EXT1 – Exostosin-1 in Macaca mulatta [F7F8Y3]

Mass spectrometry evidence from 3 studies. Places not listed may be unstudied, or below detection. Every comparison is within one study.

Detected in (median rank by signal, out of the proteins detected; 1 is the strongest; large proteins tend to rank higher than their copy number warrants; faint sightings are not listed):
• seminal plasma | rank 840 of 1600 (1 study)
• aortic arch | rank 1900 of 4800 (1 study)

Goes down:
• albumin-depleted amniotic fluid from pregnant rhesus macaques; gestation day 110 vs day 85: 1.6-fold (n=7)
• albumin-depleted amniotic fluid from pregnant rhesus macaques; gestation day 135 vs day 85: 1.7-fold (n=7)